**TG 18:1_20:4_22:6**

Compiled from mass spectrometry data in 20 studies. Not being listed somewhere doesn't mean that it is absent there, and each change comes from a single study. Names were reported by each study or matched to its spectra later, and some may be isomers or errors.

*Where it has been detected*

* liver (Mus musculus): 3 studies
* brain (Mus musculus): 2 studies
* blood plasma (Mus musculus): 2 studies
* blood serum (Mus musculus): 2 studies
* basal ganglia (Mus musculus): 2 studies
* cerebellum (Mus musculus): 2 studies
* cerebral cortex (Mus musculus): 2 studies
* hippocampus (Mus musculus): 2 studies
* hypothalamus (Mus musculus): 2 studies
* medulla (Mus musculus): 2 studies
* midbrain (Mus musculus): 2 studies
* olfactory bulb (Mus musculus): 2 studies
* pons (Mus musculus): 2 studies
* thalamus (Mus musculus): 2 studies
* whole body (Haemonchus contortus): 1 study
* HCT116 spheroids (Homo sapiens): 1 study
* HT-29 spheroids (Homo sapiens): 1 study
* U2OS cells (Homo sapiens): 1 study
* dorsolateral prefrontal cortex (Homo sapiens): 1 study
* white adipose tissue (Homo sapiens): 1 study
* inguinal adipose tissue (Mus musculus): 1 study
* perigonadal adipose tissue (Mus musculus): 1 study
* heart (Mus musculus): 1 study
* liver tumor (Mus musculus): 1 study
* pancreatic tumor cancer cells (Mus musculus): 1 study
* bone marrow-derived macrophages (Mus musculus): 1 study
* blood plasma (Rattus norvegicus): 1 study

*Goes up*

* high-fat diet vs chow diet, both with plain water — serum of adult male C57BL/6 mice — 3.1× (n=11)
* LPS plus IFNγ vs untreated — bone marrow-derived macrophages from mice — 2.9× (n=4)
* cerulenin (IC50, 48 h) vs control — human HCT 116 colorectal cancer spheroids — 1.7× (n=5)
* dimerizer (8 h) vs untreated — human U2OS osteosarcoma cells expressing Dmr-PERK — 2.1× (n=3)
* dimerizer (24 h) vs untreated — human U2OS osteosarcoma cells expressing Dmr-PERK — 3.6× (n=3)

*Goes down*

* after meal vs before meal, control low-fat diet — blood plasma of rats fed a low-fat control diet — 2.8× (n=10)
* after meal vs before meal, high-fat diet — blood plasma of rats fed a high-fat diet — 3.1× (n=10)
* deoxycholic acid in drinking water vs plain water, both on chow diet — serum of adult male C57BL/6 mice — 2.8× (n=11)